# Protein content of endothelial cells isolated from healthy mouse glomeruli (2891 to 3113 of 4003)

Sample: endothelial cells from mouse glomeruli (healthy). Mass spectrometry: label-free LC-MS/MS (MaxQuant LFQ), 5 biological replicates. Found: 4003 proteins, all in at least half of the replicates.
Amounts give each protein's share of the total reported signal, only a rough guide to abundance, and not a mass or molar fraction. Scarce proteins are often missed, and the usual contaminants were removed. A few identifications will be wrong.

| Symbol | Amount (ppm) | Seen in |
| --- | --- | --- |
| Isg20l2 | 16 | 5/5 |
| Dmap1 | 16 | 5/5 |
| Ripk1 | 16 | 5/5 |
| Lypla2 | 16 | 5/5 |
| Marchf5 | 16 | 5/5 |
| Sdf2l1 | 16 | 5/5 |
| Ace | 16 | 5/5 |
| Kif3b | 16 | 5/5 |
| Ago1 | 16 | 5/5 |
| Cwc22 | 16 | 5/5 |
| Ufc1 | 16 | 5/5 |
| Lrch3 | 16 | 5/5 |
| Rhot2 | 16 | 5/5 |
| Slc27a4 | 16 | 5/5 |
| Dgkd | 16 | 5/5 |
| Men1 | 16 | 5/5 |
| Mcm4 | 16 | 5/5 |
| Mtmr6 | 15 | 4/5 |
| Llgl1 | 15 | 5/5 |
| Plxna2 | 15 | 5/5 |
| Guk1 | 15 | 4/5 |
| Vps16 | 15 | 5/5 |
| Slc33a1 | 15 | 5/5 |
| Pabpc4 | 15 | 5/5 |
| Gltp | 15 | 5/5 |
| Mdp1 | 15 | 5/5 |
| Ilkap | 15 | 4/5 |
| Vamp7 | 15 | 5/5 |
| Aldh16a1 | 15 | 5/5 |
| Itch | 15 | 5/5 |
| Cbr4 | 15 | 5/5 |
| Ctr9 | 15 | 5/5 |
| Aarsd1 | 15 | 5/5 |
| Ndrg3 | 15 | 5/5 |
| P4ha2 | 15 | 5/5 |
| Pld1 | 15 | 5/5 |
| Atp5me | 15 | 3/5 |
| Ints4 | 15 | 5/5 |
| Bop1 | 15 | 5/5 |
| Adam15 | 15 | 5/5 |
| Tapt1 | 15 | 5/5 |
| Ahcyl1 | 15 | 5/5 |
| Pde6d | 15 | 5/5 |
| Map3k5 | 15 | 5/5 |
| Hsd17b8 | 15 | 5/5 |
| Tp53bp2 | 15 | 3/5 |
| Dennd5b | 15 | 5/5 |
| Bcs1l | 15 | 5/5 |
| Tusc3 | 15 | 3/5 |
| Pcid2 | 15 | 4/5 |
| Dctn5 | 15 | 5/5 |
| Arhgef3 | 15 | 5/5 |
| Suds3 | 15 | 5/5 |
| Safb2 | 15 | 5/5 |
| Ppp6r1 | 15 | 5/5 |
| Parp4 | 15 | 5/5 |
| Uvrag | 15 | 5/5 |
| Slc12a9 | 15 | 4/5 |
| Dcaf7 | 15 | 5/5 |
| Cog5 | 15 | 5/5 |
| Tbc1d22a | 15 | 5/5 |
| Alg2 | 15 | 4/5 |
| Denr | 15 | 4/5 |
| Golga7 | 15 | 5/5 |
| Nudt16l1 | 15 | 5/5 |
| Tiprl | 15 | 4/5 |
| Dimt1 | 15 | 5/5 |
| Tubb6 | 15 | 4/5 |
| Ndufa11 | 15 | 3/5 |
| Gpam | 15 | 3/5 |
| Ccny | 15 | 4/5 |
| Hspa2 | 15 | 5/5 |
| Vps33b | 15 | 5/5 |
| Mocs1 | 15 | 5/5 |
| Cdyl | 15 | 5/5 |
| Mtatp6 | 15 | 4/5 |
| Btnl9 | 15 | 4/5 |
| Vcpip1 | 15 | 5/5 |
| Kat8 | 15 | 5/5 |
| Zbtb20 | 15 | 5/5 |
| Vta1 | 15 | 4/5 |
| Dtnb | 15 | 5/5 |
| Mtfr1l | 15 | 5/5 |
| Tst | 15 | 5/5 |
| Plcb4 | 15 | 4/5 |
| Ppp4c | 15 | 4/5 |
| Chd1 | 15 | 5/5 |
| Eif4e3 | 15 | 5/5 |
| Cpd | 15 | 5/5 |
| Prune1 | 14 | 5/5 |
| Lsm4 | 14 | 4/5 |
| Babam1 | 14 | 5/5 |
| Fndc3b | 14 | 5/5 |
| Nup43 | 14 | 5/5 |
| Pgm5 | 14 | 3/5 |
| Nhlrc2 | 14 | 5/5 |
| Yif1b | 14 | 4/5 |
| Atp5pf | 14 | 3/5 |
| Snrpc | 14 | 5/5 |
| Ddrgk1 | 14 | 5/5 |
| Ifi35 | 14 | 5/5 |
| Pelo | 14 | 5/5 |
| Hycc1 | 14 | 4/5 |
| Dnajb1 | 14 | 5/5 |
| Pals1 | 14 | 5/5 |
| Psmd10 | 14 | 5/5 |
| Wtap | 14 | 5/5 |
| Ndufa2 | 14 | 5/5 |
| Nop9 | 14 | 5/5 |
| Lsm6 | 14 | 4/5 |
| Rfx1 | 14 | 5/5 |
| Parp12 | 14 | 5/5 |
| Pdcd11 | 14 | 5/5 |
| Tbcel | 14 | 5/5 |
| Sh3bp4 | 14 | 4/5 |
| Washc1 | 14 | 5/5 |
| Ndufc2 | 14 | 5/5 |
| Golga1 | 14 | 5/5 |
| Dcaf8 | 14 | 5/5 |
| Faf1 | 14 | 5/5 |
| Akap9 | 14 | 5/5 |
| Shoc2 | 14 | 5/5 |
| Trim14 | 14 | 5/5 |
| Usp3 | 14 | 5/5 |
| Cryzl1 | 14 | 5/5 |
| Arhgef10 | 14 | 5/5 |
| Bax | 14 | 4/5 |
| Slc25a35 | 14 | 5/5 |
| Itfg1 | 14 | 4/5 |
| Taok3 | 14 | 5/5 |
| Supv3l1 | 14 | 5/5 |
| Acox3 | 14 | 4/5 |
| Atg5 | 14 | 5/5 |
| Smc5 | 14 | 5/5 |
| Bptf | 14 | 5/5 |
| Odf2 | 14 | 4/5 |
| Ppil1 | 14 | 5/5 |
| Gosr1 | 14 | 3/5 |
| Nadk2 | 14 | 5/5 |
| Grpel1 | 14 | 5/5 |
| Ctsa | 14 | 5/5 |
| Rab3a | 14 | 4/5 |
| Acyp1 | 14 | 4/5 |
| Tmed3 | 14 | 5/5 |
| Fnbp1 | 14 | 5/5 |
| Ep300 | 14 | 5/5 |
| Fam210a | 14 | 4/5 |
| Gmppa | 14 | 5/5 |
| Atl1 | 14 | 4/5 |
| Zeb1 | 14 | 5/5 |
| Spcs1 | 14 | 5/5 |
| Vamp4 | 14 | 5/5 |
| Vipas39 | 14 | 5/5 |
| Tiam1 | 14 | 5/5 |
| Vps53 | 14 | 5/5 |
| Rasgrf2 | 13 | 4/5 |
| Abcf3 | 13 | 5/5 |
| Kif2a | 13 | 5/5 |
| Dennd5a | 13 | 5/5 |
| Ddx27 | 13 | 5/5 |
| Sord | 13 | 5/5 |
| Mapre3 | 13 | 4/5 |
| Chmp5 | 13 | 4/5 |
| Pdzd8 | 13 | 5/5 |
| Ftsj3 | 13 | 5/5 |
| Aida | 13 | 5/5 |
| Gbp1 | 13 | 3/5 |
| Diaph1 | 13 | 5/5 |
| Slc27a2 | 13 | 5/5 |
| Cwc27 | 13 | 4/5 |
| Fbxo6 | 13 | 5/5 |
| Nmral1 | 13 | 5/5 |
| Tfip11 | 13 | 5/5 |
| Rmdn1 | 13 | 4/5 |
| Tie1 | 13 | 5/5 |
| Gpaa1 | 13 | 5/5 |
| Rprd2 | 13 | 5/5 |
| Smad1 | 13 | 5/5 |
| Gab1 | 13 | 5/5 |
| Septin5 | 13 | 5/5 |
| Mtmr9 | 13 | 4/5 |
| Exosc6 | 13 | 4/5 |
| Pin1 | 13 | 5/5 |
| Ube2k | 13 | 5/5 |
| Mycbp2 | 13 | 5/5 |
| Sh3bp1 | 13 | 5/5 |
| Cxxc1 | 13 | 5/5 |
| Fut8 | 13 | 5/5 |
| Gusb | 13 | 5/5 |
| Smad3 | 13 | 5/5 |
| Nlrx1 | 13 | 5/5 |
| Igbp1 | 13 | 4/5 |
| Mri1 | 13 | 5/5 |
| Tor3a | 13 | 4/5 |
| Rexo2 | 13 | 4/5 |
| Slc30a9 | 13 | 5/5 |
| Mical1 | 13 | 5/5 |
| Gigyf2 | 13 | 4/5 |
| Wdr18 | 13 | 4/5 |
| Glul | 13 | 5/5 |
| Tamm41 | 13 | 5/5 |
| Atp6v1f | 13 | 5/5 |
| Spcs2 | 13 | 5/5 |
| Stk25 | 13 | 4/5 |
| Rell1 | 13 | 4/5 |
| Foxk1 | 13 | 4/5 |
| Timp3 | 13 | 5/5 |
| Fblim1 | 13 | 4/5 |
| Pxdn | 13 | 5/5 |
| Tmem259 | 13 | 4/5 |
| Tpm2 | 13 | 4/5 |
| Sqstm1 | 13 | 5/5 |
| Trappc1 | 13 | 5/5 |
| Ciapin1 | 13 | 5/5 |
| Mettl16 | 13 | 5/5 |
| Plekhf2 | 13 | 5/5 |
| Stx8 | 13 | 3/5 |
| Slc25a22 | 13 | 5/5 |
| Mrtfb | 13 | 4/5 |
| Tomm34 | 13 | 5/5 |
| Bag3 | 13 | 5/5 |
| P3h1 | 13 | 4/5 |
| Ylpm1 | 13 | 5/5 |